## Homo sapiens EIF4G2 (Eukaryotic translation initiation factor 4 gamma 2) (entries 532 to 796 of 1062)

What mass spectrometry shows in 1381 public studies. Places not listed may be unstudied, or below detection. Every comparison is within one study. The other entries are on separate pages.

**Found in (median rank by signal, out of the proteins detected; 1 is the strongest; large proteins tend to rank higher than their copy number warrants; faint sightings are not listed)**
* ovarian carcinoma: #1100 of 4400 (1 study)
* sputum: #860 of 2600 (1 study)
* CD8+ CAR-T cells: #1400 of 6400 (1 study)
* BEAS-2B cells: #1200 of 5100 (2 studies, 1100 to 1400)
* liver spheroids: #1300 of 5900 (1 study)
* NUGC cells: #810 of 2200 (1 study)
* IMR-32 cells: #960 of 3200 (1 study)
* KCNR cells: #1600 of 8700 (1 study)
* pancreatic stroma: #1300 of 5300 (1 study)
* HEK293T cells (Homo sapiens with Human immunodeficiency virus 1): #520 of 890 (1 study)
* colon submucosa/wall: #950 of 3000 (1 study)
* IGROV1 cells: #1300 of 5200 (1 study)
* HEK293T cells (Homo sapiens with Human immunodeficiency virus 2): #500 of 810 (1 study)
* Capan-2 cells: #860 of 2400 (3 studies, 570 to 900)
* skeletal muscle myotubes: #1000 of 3400 (2 studies, 540 to 1500)
* hippocampal graft (Homo sapiens with Mus musculus): #1500 of 7600 (1 study)
* SK-MEL-239 cells: #1200 of 4700 (1 study)
* cartilage chondrocytes: #980 of 3100 (1 study)
* HFE cells: #720 of 1700 (1 study)
* mature monocyte-derived dendritic cells (Homo sapiens with human herpesvirus 1): #1100 of 3800 (1 study)
* HGEK-16 gingival keratinocytes (Homo sapiens with Aggregatibacter aphrophilus with Aggregatibacter actinomycetemcomitans): #1000 of 3300 (1 study)
* BPH1 cells: #710 of 1600 (1 study)
* intestinal organoid monolayers (Homo sapiens with microbial community): #1400 of 6300 (1 study)
* colorectal tumor: #1100 of 4000 (5 studies, 930 to 1400)
* thyroid gland: #1200 of 4100 (2 studies, 1100 to 1200)
* SK-N-SH cells (Homo sapiens with West Nile virus): #1000 of 3200 (1 study)
* RH36 cells: #1200 of 4300 (1 study)
* brainstem organoids: #990 of 3000 (1 study)
* MKN cells: #860 of 2200 (1 study)
* meibomian gland carcinoma cells: #1100 of 3800 (1 study)
* KGN cells: #1200 of 4100 (3 studies, 730 to 1500)
* intermediate monocytes: #1200 of 4100 (1 study)
* head and neck squamous cell carcinoma tumor: #1800 of 9200 (1 study)
* RCC4 cells: #1500 of 6300 (1 study)
* ReN-derived astrocytes: #880 of 2300 (1 study)
* KM12C cells: #1500 of 6800 (1 study)
* Caki-1 cells: #860 of 2200 (3 studies, 540 to 920)
* 2102Ep cells: #1000 of 3200 (1 study)
* left ventricle: #1300 of 5000 (5 studies, 1100 to 1500)
* naive T cells: #1400 of 5400 (1 study)
* AMO-1 cells: #1200 of 3900 (2 studies, 580 to 1700)
* leukemic stem/progenitor cells: #1600 of 7800 (1 study)
* NLF cells: #1100 of 3600 (1 study)
* cortical neurons: #860 of 2200 (1 study)
* pancreatic tumor: #1300 of 5100 (4 studies, 850 to 1700)
* HGEK-16 gingival keratinocytes: #1000 of 3100 (1 study)
* left atrium: #1400 of 5300 (1 study)
* cardiac fibroblasts: #1100 of 3200 (2 studies, 900 to 1200)
* iPSC-derived macrophages: #1300 of 4500 (4 studies, 1100 to 1400)
* SK-HEP-1 cells: #1100 of 3600 (1 study)
* QH cells: #1100 of 3500 (1 study)
* SK-BR-3 cells: #1400 of 5600 (3 studies, 260 to 1700)
* blood neutrophils: #1200 of 3800 (9 studies, middle half 810 to 1300)
* MDA-MB-415 cells: #1200 of 4000 (1 study)
* HSC-6 cells: #1100 of 3200 (1 study)
* craniopharyngioma: #1200 of 3600 (1 study)
* heart left ventricle: #1100 of 3100 (5 studies, 490 to 1200)
* iPSC-derived microglia: #1600 of 6500 (3 studies, 440 to 1900)
* HCA2 fibroblasts: #860 of 2000 (1 study)
* mature monocyte-derived dendritic cells (Homo sapiens with human herpesvirus 2): #1200 of 3800 (1 study)
* iPSC-derived cardioids: #1300 of 4600 (1 study)
* glioblastoma tumor: #1100 of 3100 (1 study)
* adrenal gland: #1600 of 6900 (2 studies, 1400 to 1900)
* bone marrow plasma cells: #1400 of 4900 (2 studies, 800 to 2000)
* hippocampus: #1300 of 4200 (3 studies, 1100 to 1700)
* SK-N-SH cells (Homo sapiens with Japanese encephalitis virus): #1100 of 3200 (1 study)
* peripheral blood AML blasts: #1500 of 5500 (1 study)
* CuFi-5 cells: #1200 of 3700 (1 study)
* LN-18 cells: #940 of 2300 (1 study)
* podocytes: #1000 of 2700 (2 studies, 790 to 1300)
* breast: #1600 of 6600 (2 studies, 910 to 2300)
* epidermis of skin equivalent: #1200 of 3700 (1 study)
* RT-112 cells: #1000 of 2600 (2 studies, 580 to 1500)
* pelvis: #1500 of 5400 (1 study)
* placental villi: #1200 of 3200 (1 study)
* OV231 cells: #1700 of 7200 (1 study)
* placental villi (Homo sapiens with Zika virus): #1200 of 3200 (1 study)
* peripheral blood leukocytes: #1300 of 4100 (1 study)
* entorhinal cortex: #1400 of 4800 (1 study)
* articular chondrocytes: #1800 of 7200 (1 study)
* kidney cortex: #1400 of 4600 (2 studies, 1100 to 1700)
* monocyte-derived mature dendritic cells (Homo sapiens with Human alphaherpesvirus 2): #1300 of 3900 (1 study)
* KURAMOCHI cells: #1500 of 5100 (1 study)
* CD8+ T cells: #1100 of 2800 (2 studies, 810 to 1400)
* SK-N-SH cells: #1200 of 3300 (1 study)
* ventricular zone: #1100 of 2600 (1 study)
* H460 cells: #1400 of 4800 (2 studies, 1200 to 1700)
* iPSC-derived midbrain dopaminergic neurons: #1700 of 6800 (2 studies, 1400 to 2100)
* mobilized peripheral blood CD34+ cells: #1900 of 8300 (1 study)
* perirhinal cortex: #1500 of 4900 (1 study)
* nasal epithelium ALI culture: #1400 of 4300 (1 study)
* brown adipocytes: #1200 of 3100 (1 study)
* thymus: #1200 of 3100 (1 study)
* vertebra bone marrow: #1600 of 5400 (1 study)
* monocyte-derived mature dendritic cells: #1300 of 3900 (1 study)
* breast tumor: #1400 of 4100 (7 studies, 780 to 2000)
* adipose-derived stem cells: #1200 of 3100 (1 study)
* RMG-1 cells: #1100 of 2500 (1 study)
* HCC38 cells: #660 of 960 (1 study)
* hepatic progenitor cells: #1200 of 3400 (1 study)
* SK-N-BE(2)-C cells: #1500 of 4700 (1 study)
* choroid plexus organoids: #1700 of 6300 (1 study)
* pancreas: #1300 of 3600 (6 studies, 1000 to 2200)
* CD4+ T cells: #1600 of 5200 (4 studies, 1200 to 2200)
* nasal epithelium ALI culture (Homo sapiens with Severe acute respiratory syndrome coronavirus 2): #1400 of 4300 (1 study)
* substantia nigra: #1500 of 5000 (2 studies, 1400 to 1600)
* adipocytes: #1300 of 3700 (2 studies, 930 to 1700)
* CD34+ bone marrow cells: #1400 of 4100 (1 study)
* cerebral cortex: #1600 of 5500 (4 studies, 1300 to 2500)
* colon: #1400 of 4300 (8 studies, middle half 1300 to 1600)
* cytotrophoblast progenitor cells: #1200 of 2900 (1 study)
* HK-2 cells: #1500 of 4600 (2 studies, 730 to 2200)
* monocyte-derived mature dendritic cells (Homo sapiens with Human alphaherpesvirus 1): #1400 of 3900 (1 study)
* oral squamous cell carcinoma: #1500 of 4600 (1 study)
* colon goblet cells: #1800 of 6800 (1 study)
* cardiac microtissue: #1300 of 3300 (1 study)
* HCC1937 cells: #1400 of 4100 (1 study)
* monocyte-derived dendritic cells: #1000 of 2100 (1 study)
* pelvis bone marrow: #1600 of 5500 (1 study)
* mitral valve: #1200 of 3000 (1 study)
* thoracic aorta: #1800 of 6800 (1 study)
* carotid atherosclerotic plaque: #1500 of 4400 (1 study)
* HCT-15 cells: #1700 of 5900 (2 studies, 640 to 2800)
* HMy2.C1R cells: #2000 of 7700 (1 study)
* brainstem: #1400 of 4000 (1 study)
* chronic lymphocytic leukemia cells: #1400 of 3800 (3 studies, 860 to 1400)
* induced hepatocytes: #1700 of 5900 (1 study)
* microglia: #1900 of 7200 (1 study)
* 2-cell embryo: #1700 of 6100 (1 study)
* A375R cells: #1700 of 5600 (1 study)
* esophagus: #1300 of 3400 (5 studies, 470 to 1400)
* hematopoietic stem cells: #1300 of 3500 (1 study)
* pheochromocytoma cells: #1400 of 3600 (1 study)
* bronchoalveolar lavage fluid: #1500 of 4600 (1 study)
* dentate gyrus: #1600 of 4900 (1 study)
* neutrophils: #1300 of 3100 (4 studies, 1000 to 1500)
* HBLAK cells: #1100 of 2400 (1 study)
* 1411H cells: #1000 of 2100 (1 study)
* differentiated neurons: #1300 of 3200 (1 study)
* MUTZ-3 cells: #1500 of 4200 (1 study)
* bone marrow mesenchymal progenitor cells: #1400 of 3500 (1 study)
* soleus muscle: #1400 of 3600 (1 study)
* monocyte-derived macrophages: #1500 of 3900 (10 studies, middle half 990 to 1900)
* HCC827 cells: #1600 of 4500 (2 studies, 650 to 2500)
* kidney: #1500 of 4200 (4 studies, 890 to 2100)
* jejunal enteroids: #1900 of 6700 (1 study)
* brain: #1600 of 4500 (4 studies, 1200 to 2200)
* UPMM2 cells: #1300 of 3000 (1 study)
* colon mucosa: #1400 of 3700 (4 studies, 1400 to 1800)
* CD3+ T cells: #1300 of 3100 (1 study)
* sonicate fluid: #1200 of 2700 (1 study)
* MDA-MB-435 cells: #1100 of 2000 (1 study)
* HMEC-1 cells: #1400 of 3300 (1 study)
* skeletal muscle: #1300 of 3000 (9 studies, middle half 1200 to 1500)
* vertebra: #1800 of 5700 (1 study)
* monocytes: #1300 of 3000 (3 studies, 960 to 1300)
* embryo: #830 of 1200 (1 study)
* UPMM3 cells: #1400 of 3200 (1 study)
* kidney tubules: #1700 of 5000 (1 study)
* bone marrow leukemic blasts: #1100 of 2200 (1 study)
* skin: #1400 of 3400 (9 studies, middle half 960 to 1700)
* regulatory T cells: #1400 of 3100 (1 study)
* CFPAC-1 cells: #1100 of 2200 (2 studies, 1100 to 1200)
* lung: #1400 of 3400 (9 studies, middle half 1100 to 1600)
* granulosa cells: #1500 of 4000 (4 studies, 960 to 2000)
* patient-derived tumoroids: #2000 of 6600 (1 study)
* blastocyst: #1900 of 5800 (1 study)
* intrahepatic cholangiocarcinoma cell lines: #1300 of 2700 (1 study)
* pancreatic cancer cell lines: #1500 of 3500 (1 study)
* appendix: #1100 of 2000 (1 study)
* monocytes (Homo sapiens with Zika virus): #1300 of 2800 (1 study)
* C1R cells: #1200 of 2200 (1 study)
* primary hepatocytes: #1800 of 5400 (2 studies, 1800 to 1900)
* hepatocyte-like cells: #1400 of 3300 (1 study)
* transplanted colon organoids: #1700 of 4700 (1 study)
* infrarenal aorta: #1200 of 2300 (1 study)
* conventional CD4+ T cells: #1400 of 3000 (1 study)
* iPSC-derived midbrain progenitor cells: #2100 of 6700 (1 study)
* mature monocyte-derived dendritic cells: #1600 of 3800 (1 study)
* kidney organoids: #1600 of 3800 (2 studies, 1400 to 1800)
* Huh7 xenograft tumor (Homo sapiens with Mus musculus): #1700 of 4400 (1 study)
* paraganglioma: #1500 of 3500 (1 study)
* diffuse intrinsic pontine glioma cells: #1300 of 2600 (1 study)
* HepaRG cells: #1300 of 2300 (2 studies, 940 to 1600)
* proximal tubular epithelial cells: #2100 of 6400 (1 study)
* interventricular septum: #1900 of 5400 (1 study)
* temporal cortex: #1800 of 4800 (2 studies, 1700 to 2000)
* fibroblastic foci: #1400 of 2700 (1 study)
* tumor interstitial fluid: #1300 of 2200 (1 study)
* sperm: #1900 of 5000 (4 studies, 1300 to 3400)
* H1975 cells: #1500 of 3000 (1 study)
* SGBS preadipocytes: #1400 of 2600 (1 study)
* heart: #1800 of 4300 (2 studies)
* dorsolateral prefrontal cortex: #1500 of 2800 (1 study)
* H1944 cells: #1400 of 2700 (1 study)
* imBMEP-A cells: #1600 of 3500 (1 study)
* uterine fluid: #1400 of 2400 (1 study)
* olfactory bulb: #1500 of 3000 (2 studies, 1400 to 1600)
* tear fluid: #1600 of 3100 (3 studies, 1200 to 2000)
* ascending colon: #1300 of 2300 (1 study)
* frontal lobe: #1500 of 3000 (1 study)
* hepatocytes: #1800 of 4300 (6 studies, 1300 to 2600)
* parietal cortex: #1700 of 3700 (1 study)
* urinary bladder: #1900 of 4600 (1 study)
* honeycomb cyst airway: #1700 of 3500 (1 study)
* macrophages: #1700 of 3600 (2 studies, 1600 to 1800)
* epithelial cells: #1500 of 2900 (1 study)
* patient-derived glioblastoma cells: #1800 of 4100 (1 study)
* carotid artery: #1300 of 2200 (1 study)
* AML blasts: #2200 of 5800 (2 studies, 1500 to 2800)
* femoral artery: #1700 of 3600 (1 study)
* cerebellum: #1800 of 3700 (4 studies, 1200 to 2200)
* circulating osteoprogenitor cells: #1500 of 2900 (1 study)
* exocrine pancreas parenchyma: #1400 of 2500 (1 study)
* skeletal muscle fibers: #1400 of 2400 (3 studies, 1300 to 1600)
* pancreatic tumor epithelium: #1600 of 3200 (1 study)
* skull bone marrow: #1900 of 4300 (1 study)
* subcutaneous adipose tissue: #2000 of 4800 (2 studies, 1200 to 2900)
* tumor-associated macrophages: #2000 of 4700 (2 studies, 1300 to 2700)
* dermis: #1500 of 2500 (2 studies, 1300 to 1600)
* tonsil: #2100 of 5000 (1 study)
* ileum: #1700 of 3500 (1 study)
* OMM2.3 cells: #1700 of 3300 (1 study)
* LGG275 astrocytoma cells: #2200 of 5300 (1 study)
* epidermis: #1400 of 2300 (3 studies, 730 to 1400)
* teratoma: #1700 of 3400 (1 study)
* CHP-212 cells: #1300 of 1900 (1 study)
* frontal cortex: #1900 of 3900 (4 studies, 1600 to 2300)
* epidermal keratinocytes: #1800 of 3400 (2 studies, 1600 to 1900)
* liver: #2100 of 4800 (16 studies, middle half 1800 to 2600)
* rectal cancer: #1900 of 4000 (1 study)
* occipital cortex: #1900 of 3800 (1 study)
* stratum corneum: #1800 of 3500 (1 study)
* medulla oblongata: #1700 of 2900 (1 study)
* jejunal enterocytes: #2500 of 6200 (1 study)
* OMM2.5 cells: #1800 of 3400 (1 study)
* left ventricle myocardium: #1600 of 2700 (1 study)
* hepatocyte spheroids: #1800 of 3200 (3 studies, 1800 to 2000)
* prostate tumor orthograft (Homo sapiens with Mus musculus): #1700 of 3000 (1 study)
* adipose tissue mast cells: #1700 of 3000 (1 study)
* right ventricle myocardium: #1700 of 2600 (1 study)
* C3A cells: #1900 of 3400 (1 study)
* alveolar type 2 epithelial cells: #1600 of 2600 (1 study)
* olfactory mucosa: #1900 of 3300 (1 study)
* temporal lobe: #2000 of 3800 (1 study)
* jejunal mucosa: #2600 of 6400 (1 study)
* sensorimotor cortex: #1900 of 3200 (1 study)
* skull: #2200 of 4200 (2 studies)
* iris: #1800 of 2800 (1 study)
* anterior lens capsule: #2500 of 5500 (1 study)
* middle temporal gyrus: #1900 of 3200 (1 study)
* colorectal adenoma: #2500 of 5200 (2 studies, 2000 to 3000)
* motor cortex: #1900 of 3000 (1 study)
* visceral adipose tissue: #1700 of 2500 (1 study)
* adrenal medulla: #1700 of 2400 (1 study)
* gingival crevicular fluid (Homo sapiens with microbial community): #1700 of 2500 (1 study)
* CD8+ T cell clones: #1800 of 2800 (1 study)
* skin mast cells: #1900 of 2900 (1 study)
* myocardium: #1800 of 2800 (1 study)
* Purkinje cells: #2000 of 3400 (1 study)
* occipital artery: #2300 of 4200 (1 study)
* 3D bone model: #2100 of 3300 (1 study)
* endometrium: #2200 of 4000 (1 study)
* blood: #2100 of 3400 (1 study)
* melanoma tumor: #1900 of 2700 (1 study)